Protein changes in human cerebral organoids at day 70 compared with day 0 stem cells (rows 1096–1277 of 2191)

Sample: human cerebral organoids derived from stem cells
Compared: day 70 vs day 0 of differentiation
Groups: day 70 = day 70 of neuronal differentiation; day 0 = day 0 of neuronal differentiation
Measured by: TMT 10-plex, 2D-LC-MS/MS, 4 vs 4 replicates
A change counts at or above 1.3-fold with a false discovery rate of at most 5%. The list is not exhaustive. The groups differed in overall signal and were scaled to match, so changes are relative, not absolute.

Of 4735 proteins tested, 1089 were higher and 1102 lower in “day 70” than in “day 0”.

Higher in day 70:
Saccharopine dehydrogenase-like oxidoreductase (SCCPDH) [Q8NBX0]: 1.7x, q=0.0006; Nuclear factor 1 A-type (NFIA) [Q12857]: 1.7x, q=0.02; Synemin (SYNM) [O15061]: 1.7x, q=0.05; Engulfment and cell motility protein 2 (ELMO2) [Q96JJ3]: 1.7x, q=0.008; Isocitrate dehydrogenase [NADP] cytoplasmic (IDH1) [O75874]: 1.7x, q=0.0002; GDH/6PGL endoplasmic bifunctional protein (H6PD) [O95479]: 1.7x, q=0.006; Rab GTPase-activating protein 1 (RABGAP1) [Q9Y3P9]: 1.7x, q=0.006; Cullin-5 (CUL5) [Q93034]: 1.7x, q=0.002; Carnitine O-acetyltransferase (CRAT) [P43155]: 1.7x, q=0.003; Heat shock factor-binding protein 1 (HSBP1) [O75506]: 1.7x, q=0.002; Tyrosine-protein phosphatase non-receptor type 11 (PTPN11) [Q06124]: 1.7x, q=0.0005; Leucine carboxyl methyltransferase 1 (LCMT1) [Q9UIC8]: 1.7x, q=0.0009; Drebrin (DBN1) [Q16643]: 1.7x, q=0.0002; Septin-2 (SEPTIN2) [Q15019]: 1.7x, q=0.0002; Adenylyl cyclase-associated protein 1 (CAP1) [Q01518]: 1.7x, q=0.0003; Copine-1 (CPNE1) [Q99829]: 1.7x, q=0.0002; F-actin-capping protein subunit beta (CAPZB) [B1AK88]: 1.7x, q=0.0004; Phosphatidylinositol 3,4,5-trisphosphate-dependent Rac exchanger 1 protein (PREX1) [Q8TCU6]: 1.7x, q=0.004; Profilin (PFN2) [G5E9Q6]: 1.7x, q=0.0004; Thioredoxin (TXN) [P10599]: 1.7x, q=0.0008; Serine/threonine-protein kinase PAK 4 (PAK4) [O96013]: 1.7x, q=0.01; Protein phosphatase 1 regulatory subunit 7 (PPP1R7) [Q15435]: 1.7x, q=0.0004; Puromycin-sensitive aminopeptidase (NPEPPS) [P55786]: 1.7x, q=0.0003; Mitogen-activated protein kinase 3 (MAPK3) [P27361]: 1.7x, q=0.0005; Microtubule-associated protein RP/EB family member 1 (MAPRE1) [Q15691]: 1.7x, q=0.0004; Cyclin-Y (CCNY) [Q8ND76]: 1.7x, q=0.01.
Tripartite motif-containing protein 67 (TRIM67) [Q6ZTA4]: 1.7x, q=0.05; Protein kinase C alpha type (PRKCA) [P17252]: 1.7x, q=0.002; 28 kDa heat- and acid-stable phosphoprotein (PDAP1) [Q13442]: 1.7x, q=0.0004; Synaptophysin (SYP) [P08247]: 1.7x, q=0.03; Protein SCAI (SCAI) [Q8N9R8]: 1.7x, q=0.02; Guanine nucleotide-binding protein subunit alpha-12 (GNA12) [Q03113]: 1.7x, q=0.03; Dynactin subunit 2 (DCTN2) [Q13561]: 1.7x, q=0.0007; Peptidyl-prolyl cis-trans isomerase FKBP1A (FKBP1A) [P62942]: 1.7x, q=0.004; Synapsin-3 (SYN3) [O14994]: 1.7x, q=0.006; DnaJ homolog subfamily B member 2 (DNAJB2) [P25686]: 1.7x, q=0.002; G-protein-signaling modulator 1 (GPSM1) [Q86YR5]: 1.7x, q=0.01; Phosphoglycerate mutase 1 (PGAM1) [P18669]: 1.7x, q=0.0002; Homeobox protein engrailed-2 (EN2/EN1) [P19622]: 1.7x, q=0.05; TBC domain-containing protein kinase-like protein (TBCK) [Q8TEA7]: 1.7x, q=0.04; Heat shock protein beta-1 (HSPB1) [P04792]: 1.7x, q=0.0005; 26S proteasome non-ATPase regulatory subunit 9 (PSMD9) [O00233]: 1.7x, q=0.02; Small ubiquitin-related modifier 2 (SUMO2/SUMO4) [P61956]: 1.7x, q=0.02; Glia maturation factor beta (GMFB) [P60983]: 1.7x, q=0.0004; Fragile X messenger ribonucleoprotein 1 (FMR1) [Q06787]: 1.7x, q=0.0008; Ras-related protein Rab-12 (RAB12) [Q6IQ22]: 1.7x, q=0.01; Soluble lamin-associated protein of 75 kDa (FAM169A) [Q9Y6X4]: 1.7x, q=0.009; Alpha-enolase (ENO1) [P06733]: 1.7x, q=0.0003; Immunoglobulin superfamily member 8 (IGSF8) [Q969P0]: 1.7x, q=0.02; Nuclear receptor-binding protein (NRBP1) [Q9UHY1]: 1.7x, q=0.001; Sodium/potassium-transporting ATPase subunit alpha-3 (ATP1A3) [P13637]: 1.7x, q=0.001; Amine oxidase [flavin-containing] A (MAOA) [P21397]: 1.7x, q=0.002.
6-phosphogluconolactonase (PGLS) [O95336]: 1.7x, q=0.0004; Junctional adhesion molecule B (JAM2) [P57087]: 1.7x, q=0.04; Glucose-6-phosphate isomerase (GPI) [P06744]: 1.7x, q=0.0008; Alpha-mannosidase 2C1 (MAN2C1) [Q9NTJ4]: 1.7x, q=0.05; Agrin (AGRN) [O00468]: 1.7x, q=0.0007; Lambda-crystallin homolog (CRYL1) [Q9Y2S2]: 1.7x, q=0.02; Glutamine synthetase (GLUL) [P15104]: 1.7x, q=0.0007; CLIP-associating protein 2 (CLASP2) [O75122]: 1.7x, q=0.006; E3 ubiquitin-protein ligase MYCBP2 (MYCBP2) [O75592]: 1.7x, q=0.02; NAD-dependent protein deacetylase sirtuin-2 (SIRT2) [Q8IXJ6]: 1.7x, q=0.008; Probable phospholipid-transporting ATPase IIA (ATP9A) [O75110]: 1.7x, q=0.002; Cysteine--tRNA ligase, cytoplasmic (CARS1) [P49589]: 1.7x, q=0.001; Ankyrin repeat and MYND domain-containing protein 2 (ANKMY2) [Q8IV38]: 1.7x, q=0.008; Cytoplasmic dynein 1 intermediate chain 1 (DYNC1I1) [O14576]: 1.7x, q=0.005; Immunity-related GTPase family Q protein (IRGQ) [Q8WZA9]: 1.7x, q=0.002; 1-phosphatidylinositol 4,5-bisphosphate phosphodiesterase delta-1 (PLCD1) [P51178]: 1.7x, q=0.003; Protein phosphatase 3 catalytic subunit alpha (PPP3CA) [Q08209]: 1.7x, q=0.02; H(+)/Cl(-) exchange transporter 6 (CLCN6) [P51797]: 1.7x, q=0.004; Aspartate aminotransferase, cytoplasmic (GOT1) [P17174]: 1.7x, q=0.0004; Isocitrate dehydrogenase [NADP], mitochondrial (IDH2) [P48735]: 1.7x, q=0.0003; ADP-ribosylation factor GTPase-activating protein 3 (ARFGAP3) [Q9NP61]: 1.7x, q=0.03; Guanylate kinase (GUK1) [Q16774]: 1.7x, q=0.01; Transmembrane and coiled-coil domains protein 1 (TMCC1) [O94876]: 1.7x, q=0.02; Dipeptidyl peptidase 2 (DPP7) [Q9UHL4]: 1.7x, q=0.004; ERI1 exoribonuclease 3 (ERI3) [O43414]: 1.7x, q=0.001; DGAT1/2-independent enzyme synthesizing storage lipids (TMEM68) [Q96MH6]: 1.7x, q=0.01.
Endophilin-B1 (SH3GLB1) [Q9Y371]: 1.7x, q=0.002; Beta-soluble NSF attachment protein (NAPB) [Q9H115]: 1.7x, q=0.002; Epsin-1 (EPN1) [Q9Y6I3]: 1.7x, q=0.002; N(G),N(G)-dimethylarginine dimethylaminohydrolase 1 (DDAH1) [O94760]: 1.7x, q=0.009; Spectrin beta chain, non-erythrocytic 2 (SPTBN2) [O15020]: 1.7x, q=0.001; Geranylgeranyl pyrophosphate synthase (GGPS1) [O95749]: 1.7x, q=0.008; SWI/SNF-related matrix-associated actin-dependent regulator of chromatin subfamily D member 3 (SMARCD3) [Q6STE5]: 1.7x, q=0.01; MAP/microtubule affinity-regulating kinase 3 (MARK3) [P27448]: 1.7x, q=0.001; Carboxymethylenebutenolidase homolog (CMBL) [Q96DG6]: 1.7x, q=0.004; Alpha-adducin (ADD1) [P35611]: 1.7x, q=0.002; Inositol-3-phosphate synthase 1 (ISYNA1) [Q9NPH2]: 1.7x, q=0.001; Serine/arginine-rich splicing factor 12 (SRSF12) [Q8WXF0]: 1.7x, q=0.01; Calcium/calmodulin-dependent protein kinase type II subunit gamma (CAMK2G) [Q13555]: 1.6x, q=0.001.

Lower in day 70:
Threonylcarbamoyladenosine tRNA methylthiotransferase (CDKAL1) [Q5VV42]: 1.7x, q=0.02; Large ribosomal subunit protein uL11m (MRPL11) [Q9Y3B7]: 1.7x, q=0.003; Pyruvate dehydrogenase phosphatase regulatory subunit, mitochondrial (PDPR) [Q8NCN5]: 1.7x, q=0.0004; Clustered mitochondria protein homolog (CLUH) [O75153]: 1.7x, q=0.002; Glutamate-rich WD repeat-containing protein 1 (GRWD1) [Q9BQ67]: 1.7x, q=0.003; NADH dehydrogenase [ubiquinone] 1 alpha subcomplex subunit 7 (NDUFA7) [O95182]: 1.7x, q=0.0008; Polycomb protein SUZ12 (SUZ12) [Q15022]: 1.7x, q=0.008; Small ribosomal subunit protein uS17 (RPS11) [P62280]: 1.7x, q=0.0003; Large ribosomal subunit protein eL22 (RPL22) [P35268]: 1.7x, q=0.0005; NmrA-like family domain-containing protein 1 (NMRAL1) [Q9HBL8]: 1.7x, q=0.03; Zinc finger MYM-type protein 2 (ZMYM2) [Q9UBW7]: 1.7x, q=0.002; Filamin-A (FLNA) [P21333]: 1.7x, q=0.0004; Mitochondrial inner membrane m-AAA protease component AFG3L2 (AFG3L2) [Q9Y4W6]: 1.7x, q=0.0002; Calcium uptake protein 1, mitochondrial (MICU1) [Q9BPX6]: 1.7x, q=0.04; ADP/ATP translocase 2 (SLC25A5) [P05141]: 1.7x, q=0.0003; RNA cytosine C(5)-methyltransferase NSUN2 (NSUN2) [Q08J23]: 1.7x, q=0.002; Partitioning defective 6 homolog beta (PARD6B) [Q9BYG5]: 1.7x, q=0.01; Insulin-degrading enzyme (IDE) [P14735]: 1.7x, q=0.001; Multifunctional protein CAD (CAD) [P27708]: 1.7x, q=0.0005; NADH dehydrogenase [ubiquinone] 1 alpha subcomplex subunit 12 (NDUFA12) [Q9UI09]: 1.7x, q=0.001; Armadillo repeat-containing X-linked protein 1 (ARMCX1) [Q9P291]: 1.7x, q=0.01; BRCA2 and CDKN1A-interacting protein (BCCIP) [Q9P287]: 1.7x, q=0.0004; tRNA (guanine(26)-N(2))-dimethyltransferase (TRMT1) [Q9NXH9]: 1.7x, q=0.01; Eukaryotic initiation factor 4A-I (EIF4A1) [P60842]: 1.7x, q=0.0002; [Pyruvate dehydrogenase (acetyl-transferring)] kinase isozyme 3, mitochondrial (PDK3) [Q15120]: 1.7x, q=0.008; Annexin A3 (ANXA3) [P12429]: 1.7x, q=0.02; Protein ELYS (AHCTF1) [Q8WYP5]: 1.7x, q=0.01; Zinc finger protein 638 (ZNF638) [Q14966]: 1.7x, q=0.0009; GrpE protein homolog 1, mitochondrial (GRPEL1) [Q9HAV7]: 1.7x, q=0.0008; Large ribosomal subunit protein uL13m (MRPL13) [Q9BYD1]: 1.7x, q=0.002.
Nucleolar protein 10 (NOL10) [Q9BSC4]: 1.7x, q=0.002; ATP-citrate synthase (ACLY) [P53396]: 1.7x, q=0.0002; m-AAA protease-interacting protein 1, mitochondrial (MAIP1) [Q8WWC4]: 1.7x, q=0.02; WD repeat and HMG-box DNA-binding protein 1 (WDHD1) [O75717]: 1.7x, q=0.004; Annexin A4 (ANXA4) [P09525]: 1.7x, q=0.01; Small ribosomal subunit protein eS21 (RPS21) [P63220]: 1.7x, q=0.002; Ribosome-releasing factor 2, mitochondrial (GFM2) [Q969S9]: 1.7x, q=0.04; Ubiquitin-conjugating enzyme E2 G1 (UBE2G1) [P62253]: 1.7x, q=0.003; Large ribosomal subunit protein eL30 (RPL30) [P62888]: 1.7x, q=0.0003; Large ribosomal subunit protein P2 (RPLP2) [P05387]: 1.7x, q=0.0004; Sodium/potassium-transporting ATPase subunit alpha-1 (ATP1A1) [P05023]: 1.7x, q=0.0004; Serine hydroxymethyltransferase, mitochondrial (SHMT2) [P34897]: 1.7x, q=0.0002; DNA mismatch repair protein Msh6 (MSH6) [P52701]: 1.7x, q=0.0003; Transmembrane protein 209 (TMEM209) [Q96SK2]: 1.7x, q=0.006; Inosine-5'-monophosphate dehydrogenase 2 (IMPDH2) [P12268]: 1.7x, q=0.0002; Thioredoxin-related transmembrane protein 2 (TMX2) [Q9Y320]: 1.7x, q=0.001; Integrin beta-1 (ITGB1) [P05556]: 1.7x, q=0.0007; NADH dehydrogenase [ubiquinone] 1 alpha subcomplex subunit 13 (NDUFA13) [Q9P0J0]: 1.7x, q=0.0004; Small ribosomal subunit protein bS16m (MRPS16) [Q9Y3D3]: 1.7x, q=0.02; Kinetochore protein NDC80 homolog (NDC80) [O14777]: 1.7x, q=0.01; Cyclin-dependent kinase 4 (CDK4) [P11802]: 1.7x, q=0.02; SLC35A4 upstream open reading frame protein (SLC35A4) [L0R6Q1]: 1.7x, q=0.008; Peptidyl-prolyl cis-trans isomerase C (PPIC) [P45877]: 1.7x, q=0.03; NADH dehydrogenase [ubiquinone] 1 beta subcomplex subunit 2, mitochondrial (NDUFB2) [O95178]: 1.7x, q=0.03; Prelamin-A/C (LMNA) [P02545]: 1.7x, q=0.0005; Nuclear pore complex protein Nup155 (NUP155) [O75694]: 1.7x, q=0.0002; Bifunctional purine biosynthesis protein ATIC (ATIC) [P31939]: 1.7x, q=0.0004; Large ribosomal subunit protein mL43 (MRPL43) [Q8N983]: 1.7x, q=0.02; Large ribosomal subunit protein uL11 (RPL12) [P30050]: 1.7x, q=0.0002; Complex I intermediate-associated protein 30, mitochondrial (NDUFAF1) [Q9Y375]: 1.7x, q=0.008.
REST corepressor 2 (RCOR2) [Q8IZ40]: 1.7x, q=0.0004; DnaJ homolog subfamily C member 10 (DNAJC10) [Q8IXB1]: 1.7x, q=0.0006; Serine/threonine-protein phosphatase PGAM5, mitochondrial (PGAM5) [Q96HS1]: 1.7x, q=0.001; Cold shock domain-containing protein E1 (CSDE1) [O75534]: 1.7x, q=0.0006; Insulin-like growth factor 2 mRNA-binding protein 1 (IGF2BP1) [Q9NZI8]: 1.7x, q=0.0008; Nuclear pore complex protein Nup88 (NUP88) [Q99567]: 1.7x, q=0.0007; Secreted frizzled-related protein 1 (SFRP1) [Q8N474]: 1.7x, q=0.004; Small ribosomal subunit protein uS9 (RPS16) [P62249]: 1.7x, q=0.0002; Small ribosomal subunit protein eS25 (RPS25) [P62851]: 1.7x, q=0.0003; Nuclear pore complex protein Nup160 (NUP160) [Q12769]: 1.7x, q=0.0004; Nucleoprotein TPR (TPR) [P12270]: 1.7x, q=0.0006; Treacle protein (TCOF1) [Q13428]: 1.7x, q=0.001; Fatty acid CoA ligase Acsl3 (ACSL3) [O95573]: 1.7x, q=0.0007; Small ribosomal subunit protein eS27 (RPS27) [P42677]: 1.7x, q=0.0005; Mitochondrial dicarboxylate carrier (B4DLN1): 1.7x, q=0.0005; p21-activated protein kinase-interacting protein 1 (PAK1IP1) [Q9NWT1]: 1.7x, q=0.007; Nuclear pore membrane glycoprotein 210 (NUP210) [Q8TEM1]: 1.6x, q=0.0004; Large ribosomal subunit protein mL37 (MRPL37) [Q9BZE1]: 1.6x, q=0.0008; Large ribosomal subunit protein mL45 (MRPL45) [Q9BRJ2]: 1.6x, q=0.004; E3 ubiquitin-protein ligase TRIM56 (TRIM56) [Q9BRZ2]: 1.6x, q=0.01; Branched-chain alpha-ketoacid dehydrogenase kinase (BCKDK) [O14874]: 1.6x, q=0.01; Endoplasmic reticulum metallopeptidase 1 (ERMP1) [Q7Z2K6]: 1.6x, q=0.01; Lysophosphatidylcholine acyltransferase 1 (LPCAT1) [Q8NF37]: 1.6x, q=0.0004; ATPase family AAA domain-containing protein 3A (ATAD3A) [Q9NVI7]: 1.6x, q=0.0003; Long-chain-fatty-acid--CoA ligase 4 (ACSL4) [O60488]: 1.6x, q=0.0004; Enhancer of rudimentary homolog (ERH) [P84090]: 1.6x, q=0.009; Protein regulator of cytokinesis 1 (PRC1) [O43663]: 1.6x, q=0.003; Exportin-5 (XPO5) [Q9HAV4]: 1.6x, q=0.001; NADH dehydrogenase [ubiquinone] 1 beta subcomplex subunit 10 (NDUFB10) [O96000]: 1.6x, q=0.0005; Small ribosomal subunit protein mS39 (PTCD3) [Q96EY7]: 1.6x, q=0.007.
L-2-hydroxyglutarate dehydrogenase, mitochondrial (L2HGDH) [Q9H9P8]: 1.6x, q=0.002.